RHTO_07773, Protein of phosphoglycerate mutase 1 family in Rhodotorula toruloides

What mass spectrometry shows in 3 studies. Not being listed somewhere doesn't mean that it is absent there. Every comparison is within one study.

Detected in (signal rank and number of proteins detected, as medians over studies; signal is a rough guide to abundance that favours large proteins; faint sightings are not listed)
- cultured cells [no. 110 of 2800 (3 studies, 74 to 180)]

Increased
- xylose vs glucose as sole carbon source — Rhodotorula toruloides CBS 14 cells grown in batch bioreactor cultures under nitrogen limitation — 1.5x (n=3)

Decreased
- xylose vs glucose as carbon source, exponential phase — Rhodotorula toruloides CCT 7815 cells grown in batch bioreactors in chemically defined mineral medium — 4.2x (n=2)